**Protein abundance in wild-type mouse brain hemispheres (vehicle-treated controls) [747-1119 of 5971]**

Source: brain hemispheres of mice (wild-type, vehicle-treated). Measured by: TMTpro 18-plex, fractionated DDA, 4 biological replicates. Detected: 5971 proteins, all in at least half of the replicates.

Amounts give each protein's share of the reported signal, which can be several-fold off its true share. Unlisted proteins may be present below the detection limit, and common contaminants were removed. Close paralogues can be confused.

| gene | amount (ppm) |
| --- | --- |
| Kif2a | 320 |
| Vps50 | 320 |
| Xpnpep1 | 320 |
| Snap25 | 320 |
| Uba6 | 320 |
| Akr1a1 | 320 |
| Cntn2 | 320 |
| Etfb | 320 |
| Nono | 320 |
| Ass1 | 320 |
| Gnb5 | 320 |
| Cplx2 | 320 |
| Rpl17 | 320 |
| Cmas | 320 |
| Tceal5 | 310 |
| Asrgl1 | 310 |
| Abi1 | 310 |
| Gpr158 | 310 |
| Nipsnap2 | 310 |
| Tppp3 | 310 |
| Ppib | 310 |
| Dpp10 | 310 |
| Slc1a2 | 310 |
| Wasf1 | 310 |
| Vps13a | 310 |
| Gad1 | 310 |
| Pip4k2b | 310 |
| Arl8a | 310 |
| Chchd3 | 310 |
| Tpr | 310 |
| Cndp2 | 310 |
| Plcl1 | 310 |
| Kcnab2 | 310 |
| Elob | 310 |
| Rab6a | 310 |
| Arl3 | 310 |
| Maob | 310 |
| Pex5l | 310 |
| Eif3a | 310 |
| Ndufb5 | 310 |
| Psmb5 | 300 |
| Rpl18a | 300 |
| Slc6a11 | 300 |
| Txnrd1 | 300 |
| Wbp2 | 300 |
| Ube2v1 | 300 |
| Hnrnpa0 | 300 |
| Cep170 | 300 |
| Rplp0 | 300 |
| Arpc4 | 300 |
| Hgs | 300 |
| Kars1 | 300 |
| Phyhipl | 300 |
| Adap1 | 300 |
| Atp6v1d | 300 |
| Psmd4 | 300 |
| Pcmt1 | 300 |
| Cdh2 | 300 |
| Ank1 | 300 |
| Rabep1 | 300 |
| Efr3b | 300 |
| Mapk9 | 300 |
| Ola1 | 300 |
| Grb2 | 300 |
| Elavl1 | 300 |
| Efhd2 | 300 |
| Ndufb4 | 300 |
| Thrap3 | 300 |
| Prepl | 300 |
| Cracdl | 300 |
| Icam5 | 300 |
| Ywhae | 300 |
| Rapgef2 | 300 |
| Hepacam | 300 |
| Gria1 | 300 |
| Tmod2 | 300 |
| Gstm5 | 290 |
| Atp6v1f | 290 |
| Nomo1 | 290 |
| Fkbp4 | 290 |
| Nf1 | 290 |
| Arhgap35 | 290 |
| Rps2 | 290 |
| Scai | 290 |
| Hnrnpab | 290 |
| Tjp1 | 290 |
| Psmc4 | 290 |
| Hip1r | 290 |
| Sepsecs | 290 |
| Phyhip | 290 |
| Syt2 | 290 |
| Tpm4 | 290 |
| Cul5 | 290 |
| Sipa1l1 | 290 |
| Ephx2 | 290 |
| Csde1 | 290 |
| Arpc5l | 290 |
| Numa1 | 290 |
| Pakap | 290 |
| Eif3b | 290 |
| Dars1 | 290 |
| Prkar1a | 290 |
| Ddost | 290 |
| Serpinb1a | 290 |
| Skt | 290 |
| Atp5mf | 290 |
| Mpp3 | 290 |
| Ppid | 290 |
| Paics | 290 |
| Snx1 | 290 |
| Cul4b | 290 |
| Rpl7a | 280 |
| Timm44 | 280 |
| Nsfl1c | 280 |
| Snx5 | 280 |
| Sae1 | 280 |
| Rps10 | 280 |
| Nlgn3 | 280 |
| Gabra1 | 280 |
| Homer1 | 280 |
| Slc25a25 | 280 |
| Bpnt1 | 280 |
| Sept2 | 280 |
| Pmpca | 280 |
| Palm | 280 |
| Psma3 | 280 |
| Top2b | 280 |
| Slc17a7 | 280 |
| Strn | 280 |
| Cotl1 | 280 |
| Txn | 280 |
| Lars1 | 280 |
| Eif4h | 280 |
| Coro2b | 280 |
| Arfgef2 | 280 |
| Ctnnb1 | 280 |
| Pdxp | 280 |
| Cab39 | 280 |
| Lxn | 280 |
| Hnrnpa1 | 280 |
| Rcn2 | 280 |
| Mark2 | 280 |
| Cadm1 | 280 |
| Pak5 | 280 |
| Hint1 | 280 |
| Pcdh1 | 270 |
| Cse1l | 270 |
| Sec22b | 270 |
| Syncrip | 270 |
| Nudc | 270 |
| Dip2b | 270 |
| Gad2 | 270 |
| Adss2 | 270 |
| Ttc7b | 270 |
| Phactr1 | 270 |
| Ilf3 | 270 |
| Gspt1 | 270 |
| Gsk3b | 270 |
| Afdn | 270 |
| Impa1 | 270 |
| Snx3 | 270 |
| Kalrn | 270 |
| Rpl7 | 270 |
| Impdh2 | 270 |
| Dnm2 | 270 |
| Ppp1ca | 270 |
| Atox1 | 270 |
| Pcbp1 | 270 |
| Rpl26 | 270 |
| Fech | 270 |
| Slc8a2 | 270 |
| Rps25 | 270 |
| Slc1a3 | 270 |
| Iars1 | 270 |
| Cntfr | 270 |
| Scn2a | 270 |
| Rpl12 | 270 |
| Ndufs6 | 270 |
| Vwa8 | 260 |
| Pde10a | 260 |
| Prpf19 | 260 |
| Rpl23 | 260 |
| Smarcc2 | 260 |
| Ruvbl2 | 260 |
| Anks1b | 260 |
| Mecp2 | 260 |
| Rpl9 | 260 |
| Ppp1r9a | 260 |
| Glrx3 | 260 |
| Znf638 | 260 |
| Upf1 | 260 |
| Psma7 | 260 |
| Cyb5r3 | 260 |
| Kiaa0513 | 260 |
| Gna11 | 260 |
| Rpl13 | 260 |
| Gps1 | 260 |
| Wdr48 | 260 |
| Dctn4 | 260 |
| Lrrc57 | 260 |
| Vps29 | 260 |
| Atp5if1 | 260 |
| Pdxk | 260 |
| Snx2 | 260 |
| Hmox2 | 260 |
| Crkl | 260 |
| Rhog | 260 |
| Mink1 | 260 |
| Naa15 | 260 |
| Eif4g3 | 260 |
| Rps24 | 260 |
| Dynll1 | 260 |
| Mcu | 260 |
| Nos1 | 260 |
| Cacybp | 260 |
| Ndufb10 | 260 |
| Homer2 | 260 |
| Prkar2a | 260 |
| Txnl1 | 260 |
| Serbp1 | 260 |
| Mtch2 | 260 |
| Nceh1 | 250 |
| Rpl8 | 250 |
| Eif4b | 250 |
| Btf3l4 | 250 |
| Taldo1 | 250 |
| Srr | 250 |
| Plcl2 | 250 |
| Brsk1 | 250 |
| Myef2 | 250 |
| Slk | 250 |
| Pa2g4 | 250 |
| Mbp | 250 |
| Pdk3 | 250 |
| Gpm6b | 250 |
| Camk1d | 250 |
| Ccar2 | 250 |
| Negr1 | 250 |
| Hspa2 | 250 |
| Nt5c | 250 |
| Macroh2a2 | 250 |
| Suclg2 | 250 |
| Rbmxl1 | 250 |
| Ivd | 250 |
| Arf5 | 250 |
| Psmd13 | 250 |
| Psmd7 | 250 |
| Me3 | 250 |
| Psmb7 | 250 |
| Cask | 250 |
| Kcna4 | 250 |
| Dstn | 250 |
| Ensa | 250 |
| Sh3gl3 | 250 |
| Hnrnpd | 250 |
| Agk | 250 |
| Tst | 250 |
| Mff | 250 |
| Atad3a | 250 |
| Get3 | 250 |
| Rrbp1 | 240 |
| Gapvd1 | 240 |
| Xpo1 | 240 |
| Cyc1 | 240 |
| Pak2 | 240 |
| Rps13 | 240 |
| Clu | 240 |
| Rars1 | 240 |
| Cnrip1 | 240 |
| Rps18 | 240 |
| Rap2b | 240 |
| Acot1 | 240 |
| Hpca | 240 |
| Arcn1 | 240 |
| Grin2b | 240 |
| Psmc3 | 240 |
| Rnpep | 240 |
| Gfm1 | 240 |
| Ezr | 240 |
| Ntrk2 | 240 |
| Atp5f1d | 240 |
| Prps1 | 240 |
| Arpc5 | 240 |
| Clybl | 230 |
| Rad21 | 230 |
| Gdap1 | 230 |
| Omg | 230 |
| Timm50 | 230 |
| Cacnb4 | 230 |
| Tagln3 | 230 |
| Nt5dc3 | 230 |
| Hdgfl3 | 230 |
| Sod1 | 230 |
| Dync1li2 | 230 |
| Spag9 | 230 |
| Acaca | 230 |
| Prpsap2 | 230 |
| Ipo7 | 230 |
| Adsl | 230 |
| Hibch | 230 |
| Wdfy3 | 230 |
| Psmd5 | 230 |
| Mthfd1l | 230 |
| Wars1 | 230 |
| Prdx4 | 230 |
| Coro1b | 230 |
| Srgap2 | 230 |
| Oga | 230 |
| Abcd3 | 230 |
| Pitrm1 | 230 |
| Copb2 | 230 |
| Hras | 230 |
| Hook3 | 230 |
| Tmx4 | 230 |
| Hadhb | 230 |
| Rbm14 | 230 |
| Arhgdia | 230 |
| Grm3 | 230 |
| Vps26a | 230 |
| Gsr | 230 |
| Lama5 | 230 |
| Stmn1 | 230 |
| Gucy1b1 | 230 |
| Chl1 | 230 |
| Rab5a | 230 |
| Pitpnm2 | 230 |
| Snrpd2 | 230 |
| Exoc4 | 230 |
| Atp1b3 | 220 |
| Uap1 | 220 |
| Exog | 220 |
| Selenbp1/Selenbp2 | 220 |
| Mark3 | 220 |
| Acsl1 | 220 |
| Psma6 | 220 |
| Osbpl8 | 220 |
| Glo1 | 220 |
| Hsdl1 | 220 |
| Ndufb7 | 220 |
| Pck2 | 220 |
| Kctd16 | 220 |
| Sorbs2 | 220 |
| Rap1gap2 | 220 |
| Rapgef4 | 220 |
| Astn1 | 220 |
| Tagln | 220 |
| H1-4 | 220 |
| Rap1a | 220 |
| Osbp | 220 |
| Ndrg4 | 220 |
| Plxna1 | 220 |
| Plcxd3 | 220 |
| Eif2s2 | 220 |
| Cdv3 | 220 |
| Ssb | 220 |
| Dnajc5 | 220 |
| Grhpr | 220 |
| Clasp1 | 220 |
| Clint1 | 220 |
| Fus | 220 |
| Cd9 | 220 |
| Rac1 | 220 |
| Ablim1 | 220 |
| Acadm | 220 |
| Csrp1 | 220 |
| Mt-Cyb | 220 |
| Ccdc6 | 220 |
| Nova2 | 220 |
| App | 220 |
| Ddx17 | 220 |
| Aldh9a1 | 220 |
| Atp5pf | 220 |
| Rps4x | 210 |